# Surface antigen (D15) (Fjoh_1464) in Flavobacterium johnsoniae

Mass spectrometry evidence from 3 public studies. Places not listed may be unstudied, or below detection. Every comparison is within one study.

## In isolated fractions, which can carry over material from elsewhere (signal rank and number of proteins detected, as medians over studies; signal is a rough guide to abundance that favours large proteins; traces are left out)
* cultured cells, outer membrane — no. 340 of 1800 (1 study)
* cultured cells, membranes — no. 490 of 1800 (1 study)

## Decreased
* membranes of Flavobacterium johnsoniae UW101 bamA depletion strain grown in CYE medium | BamA depletion (aTC removed 6 h) vs BamA induced (with aTC) | 5.7-fold (n=3)